Title: Mus musculus Cilia- and flagella-associated protein 36 (Cfap36)

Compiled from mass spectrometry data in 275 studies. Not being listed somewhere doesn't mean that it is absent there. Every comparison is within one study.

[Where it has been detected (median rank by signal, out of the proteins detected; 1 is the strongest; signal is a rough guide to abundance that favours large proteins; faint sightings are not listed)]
- round spermatids | no. 110 of 6100 (2 studies, 95 to 120)
- testis | no. 340 of 5500 (8 studies, middle half 270 to 930)
- femur | no. 720 of 6200 (1 study)
- pelvis | no. 900 of 6100 (1 study)
- mIMCD3 cells | no. 850 of 5400 (1 study)
- forearm bone | no. 1000 of 6400 (1 study)
- cortex | no. 1200 of 6700 (1 study)
- B16 cells | no. 1200 of 5600 (1 study)
- submandibular gland | no. 1200 of 3600 (1 study)
- neural stem cells | no. 1600 of 6000 (2 studies, 180 to 3100)
- reticulocytes | no. 1200 of 2700 (1 study)
- NCU10K cells | no. 1500 of 3600 (1 study)
- cortical neurons (Mus musculus with West Nile virus) | no. 1800 of 4800 (1 study)
- dentate gyrus | no. 1700 of 4700 (1 study)
- neural retina | no. 2000 of 6200 (2 studies)
- cerebellum | no. 2000 of 6000 (6 studies, 1500 to 3200)
- olfactory bulb | no. 1600 of 3600 (3 studies, 1300 to 2300)
- spermatocytes | no. 2300 of 7000 (1 study)
- podocytes | no. 2400 of 7400 (1 study)
- calvarial osteoblasts | no. 2000 of 4800 (1 study)
- spinal cord | no. 2100 of 5300 (2 studies, 1200 to 3000)
- retina | no. 2000 of 4600 (8 studies, middle half 1700 to 2400)
- nucleus accumbens | no. 2100 of 5400 (1 study)
- cortical astrocytes | no. 2400 of 6500 (1 study)
- cortical neurons | no. 2200 of 5800 (6 studies, 2100 to 3800)
- lung fibroblasts | no. 2500 of 7100 (1 study)
- B16-F10 cells | no. 2600 of 7400 (1 study)
- lens | no. 1700 of 3100 (2 studies, 1600 to 1700)
- calvaria | no. 2000 of 4600 (1 study)
- midbrain | no. 2200 of 5100 (1 study)
- E0771 cells | no. 2400 of 6000 (1 study)
- corpus callosum | no. 2200 of 5100 (2 studies, 1700 to 2800)
- peripheral nerve | no. 1700 of 2900 (1 study)
- hypothalamus | no. 2500 of 6300 (5 studies, 1600 to 3500)
- hippocampal neurons | no. 2700 of 7300 (2 studies, 2700 to 2800)
- sciatic nerve | no. 2400 of 5500 (6 studies, 1600 to 3400)
- forebrain | no. 2800 of 7600 (1 study)
- cortico-hippocampal neurons | no. 2100 of 3800 (1 study)
- primary myoblasts | no. 2600 of 6000 (1 study)
- astrocytes | no. 2800 of 6800 (2 studies, 2300 to 3400)
- NIH-3T3 cells | no. 2600 of 5800 (4 studies, 2000 to 3200)
- ventral tegmental area | no. 2000 of 3200 (1 study)
- small cell lung cancer cells | no. 2600 of 5700 (1 study)
- striatum | no. 2600 of 5700 (7 studies, 2100 to 4400)
- pancreatic islets | no. 3000 of 7200 (4 studies, 2100 to 3400)
- embryonic fibroblasts | no. 2800 of 6400 (14 studies, middle half 2500 to 3300)
- bone marrow-derived macrophages | no. 3000 of 7100 (2 studies, 1900 to 4100)
- embryo head | no. 3000 of 7400 (1 study)
- dorsal root ganglion | no. 3200 of 7900 (3 studies, 3100 to 3700)
- prefrontal cortex | no. 2800 of 6200 (3 studies, 2700 to 3200)
- hippocampus | no. 2600 of 5400 (20 studies, middle half 2200 to 3100)
- gastruloids | no. 2600 of 5000 (1 study)
- spleen | no. 3300 of 8300 (3 studies, 3000 to 4900)
- brain | no. 2700 of 5600 (34 studies, middle half 2300 to 3200)
- thalamus | no. 3500 of 8800 (1 study)
- cerebral cortex | no. 3000 of 6500 (10 studies, middle half 2600 to 3500)
- ML-1 cells | no. 3300 of 7000 (1 study)
- LM3 cells | no. 3000 of 5800 (1 study)
- muscle stem cells | no. 3300 of 6900 (1 study)
- spermatogonia | no. 3200 of 5900 (2 studies, 2900 to 3500)
- skin fibroblasts | no. 3100 of 5400 (1 study)
- bEnd.3 cells | no. 3100 of 5300 (2 studies, 2800 to 3300)
- glomerulus | no. 3400 of 6300 (1 study)
- embryonic cerebral cortex | no. 3300 of 6200 (2 studies, 3100 to 3600)
- glomeruli | no. 4200 of 9700 (1 study)
- epididymal white adipose tissue | no. 3200 of 5500 (4 studies, 3000 to 4300)
- mast cells | no. 3500 of 6600 (1 study)
- somites | no. 3800 of 7500 (1 study)
- embryonic stem cells | no. 3200 of 5300 (17 studies, middle half 2800 to 3900)
- full-grown oocytes | no. 2900 of 4200 (1 study)
- retinal progenitor cells | no. 3100 of 4700 (1 study)
- mini-oocytes | no. 3500 of 6000 (1 study)
- fibroblasts | no. 4000 of 7900 (1 study)
- NSC-34 cells | no. 3600 of 6300 (1 study)
- neuroblastoma tumor | no. 4200 of 8200 (2 studies, 3300 to 5000)
- lung | no. 3700 of 6300 (9 studies, middle half 2500 to 4300)
- pluripotent stem cells | no. 3800 of 7000 (1 study)
- CD8+ T cells | no. 3900 of 7100 (5 studies, 2800 to 4400)
- anterior presomitic mesoderm | no. 4000 of 7500 (1 study)
- T cells | no. 4000 of 7400 (1 study)
- Hepa 1-6 cells | no. 4100 of 7800 (1 study)
- MEF cells | no. 3300 of 5100 (1 study)
- pericytes | no. 3300 of 5000 (1 study)
- neocortex | no. 3300 of 5100 (1 study)
- brain endothelial cells | no. 3700 of 6400 (2 studies, 2800 to 4700)
- MII oocytes | no. 3400 of 5200 (2 studies, 3400 to 3500)
- cultured microglia | no. 4000 of 7000 (1 study)
- BV-2 cells | no. 4000 of 7100 (2 studies, 3800 to 4300)
- LLC cells | no. 3500 of 5500 (1 study)
- posterior presomitic mesoderm | no. 4100 of 7400 (1 study)
- CGR8 cells | no. 3800 of 6000 (1 study)
- cytotoxic T cells | no. 4000 of 6700 (4 studies, 3500 to 4400)
- kidney | no. 4000 of 6800 (3 studies, 2900 to 5200)
- blood progenitor cells | no. 4500 of 8300 (1 study)
- B cells | no. 4200 of 7200 (2 studies, 3700 to 4700)
- Th17 cells | no. 3800 of 6000 (1 study)
- γδT17 cells | no. 3900 of 6100 (1 study)
- Th2 cells | no. 4300 of 7200 (2 studies, 3900 to 4800)
- liver | no. 4200 of 6800 (6 studies, 2000 to 5600)
- lung adenocarcinoma cells | no. 3800 of 5500 (1 study)
- RAW264.7 cells | no. 4100 of 6200 (1 study)
- N9 microglia | no. 4200 of 6300 (1 study)
- ovary | no. 4700 of 7900 (1 study)
- MIN6 cells | no. 4900 of 8300 (1 study)
- C2C12 cells | no. 4200 of 6100 (2 studies, 3400 to 5000)
- thymus | no. 4900 of 8000 (1 study)
- IMG microglial cells | no. 5000 of 8100 (1 study)
- gonadal white adipocytes | no. 4900 of 7600 (1 study)
- visceral adipose tissue | no. 5400 of 8700 (1 study)
- microglia | no. 5300 of 8300 (2 studies, 4800 to 5800)
- subcutaneous adipose tissue | no. 5500 of 8700 (1 study)
- hepatoma cells | no. 5600 of 8600 (1 study)

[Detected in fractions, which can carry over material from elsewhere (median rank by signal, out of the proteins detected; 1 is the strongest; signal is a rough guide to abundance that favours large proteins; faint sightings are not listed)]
- brain microvessels, microvascular fragments | no. 190 of 9100 (1 study)
- testis, 80S ribosomes | no. 390 of 1400 (1 study)
- astrocytes, culture medium | no. 720 of 3400 (1 study)

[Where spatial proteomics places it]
- cytoplasm | liver

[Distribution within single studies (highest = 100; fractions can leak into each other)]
- brain 100, kidney 42, liver 35
- dorsal spinal cord 100, sciatic nerve 79, dorsal root ganglion 65, paw skin 36
- fractions of neural stem cells: cytosol 100, whole 72, nucleus 11

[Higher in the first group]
- Beng50 vs untreated, wild-type cells, in cultured mouse cells with wild-type ZNG1: 2.2x (n=4)
- ZNG1 mutant vs wild type, both with Beng50, in cultured mouse cells with mutant ZNG1 vs cultured mouse cells with wild-type ZNG1: 1.8x (n=4)
- hepatocyte Tsc1 knockout vs wild type, in livers of adult female mice after 24 h fasting: 1.3x (n=4)
- hepatocyte Tsc1 knockout with RagA GTP vs wild type, in livers of adult female mice after 24 h fasting: 1.4x (n=4)
- valinomycin vs vehicle, in mouse NIH-3T3 fibroblasts: 2.3x (n=3)
- Psmb7 knockout vs ROSA control knockout, untreated, in RAW264.7-Dox-Cas9 mouse macrophage cells with Cas9 induced by doxycycline: 1.5x (n=3)
- Psmb7 knockout vs ROSA control knockout, both stimulated with LPS, in RAW264.7-Dox-Cas9 mouse macrophage cells with Cas9 induced by doxycycline: 1.8x (n=3)
- early pachytene vs zygotene spermatocytes, in sorted male germ cells from mouse testis: 2x (n=3)

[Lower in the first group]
- CD3/CD28 activation for 24 h vs non-stimulated, empty vector, in primary CD4+ T cells from mice transduced with an empty vector: 1.7x (n=4)
- CYLD-deficient vs wild-type, day 4 of reprogramming, in mouse embryonic fibroblasts and early iPSC colonies during reprogramming with Yamanaka factors: quantified only in WT day 4 (n=3)
- epiblast-like cells (48 h differentiation) vs naive embryonic stem cells, both wild type, in epiblast-like cells differentiated for 48 h from mouse J1 embryonic stem cells vs naive mouse J1 embryonic stem cells cultured in 2i/LIF: 2.3x (n=3)
- Elp3 knockout vs control, both DMSO, in mouse EPP2 pancreatic cancer cells with doxycycline-induced Cas9: 1.6x (n=5)
- Ctu1 knockout vs control, both with 50 nM rapamycin, in mouse EPP2 pancreatic cancer cells with doxycycline-induced Cas9: 1.5x (n=5)
- osmotic stress (sucrose 450 mosm/L, 24 h) vs control medium, both Bpgm knockdown, in mouse embryonic fibroblast (MEF) cells: 2.1x (n=5)
- human aromatase overexpression (AROM+) vs wild type, in testis of 11-month-old male mice: 2.2x (n=3)
- NHWD870 (4 mg/kg, 3 weeks) vs untreated, in testis of six-week-old male C57 mice: 1.6x (n=3)

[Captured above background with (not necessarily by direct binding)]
- astrocyte TurboID pull-down vs tdTomato control pull-down, both LPS-injected, in streptavidin pull-downs of biotinylated proteins from cortex of adult mice with astrocyte-specific AAV expression: quantified only in TurboID LPS (n=3)
- cilia-targeted BioID2 vs BioID2 alone, both wild type, in streptavidin pull-downs from biotin-labelled mouse IMCD3 cells: 2.6x (n=6, technical repeats)

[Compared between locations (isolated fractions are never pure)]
- isolated brain endothelial cells vs full brain tissue, in Mus musculus: 2.1x lower (n=4)
- dorsal spinal cord vs dorsal root ganglia, in Mus musculus: 1.6x higher (n=6)
- kidney vs brain, in Mus musculus: 2.4x lower (n=2)
- liver vs brain, in Mus musculus: 2.9x lower (n=2)
- nucleus vs whole cell input, in mouse neural stem cells: 6.4x lower (n=4)
- nucleus vs cytosol, in mouse neural stem cells: 9.1x lower (n=4)
- outer nuclear layer vs photoreceptor segments, in control mice, in Mus musculus: 4.2x lower (n=6)

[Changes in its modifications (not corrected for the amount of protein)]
- S180 phosphorylation (Q8C6E0): high KCl (56 mM, 5 min) vs low KCl (5.6 mM, 5 min), in cultured hippocampal neurons from mouse embryos (DIV21): 1.5x higher (n=4)
- S181 phosphorylation (Q8C6E0): high KCl (56 mM, 5 min) vs low KCl (5.6 mM, 5 min), in cultured hippocampal neurons from mouse embryos (DIV21): 2x higher (n=4)
- S201 phosphorylation (Q8C6E0): HBSS starvation (1 h) vs fed DMEM, in ULK1-re-expressing cells, in ULK1/ULK2 double knockout mouse embryonic fibroblasts: 1.5x higher (n=5)
- S201 phosphorylation (Q8C6E0): human ULK1 re-expression vs vector control, both starved in HBSS, in ULK1/ULK2 double knockout mouse embryonic fibroblasts: 4.4x higher (n=5)
- S85 phosphorylation (Q8C6E0): etoposide (0.5 µM, 4 h) vs untreated, in mouse embryonic stem cells grown in SILAC medium: 1.9x lower (n=2)
- S85 phosphorylation (Q8C6E0): 4OHT induction of cRAF-ErT2 (2 h) vs non-induced, both with DMSO, in Erk1-knockout, Erk2-null mouse embryonic stem cells expressing analogue-sensitive Erk2 Q103A and inducible cRAF-ErT2: 2.6x higher (n=3)
- S85 phosphorylation (Q8C6E0): 1-NM-PP1 vs DMSO pretreatment, both with 4OHT induction, in Erk1-knockout, Erk2-null mouse embryonic stem cells expressing analogue-sensitive Erk2 Q103A and inducible cRAF-ErT2: 2.4x lower (n=3)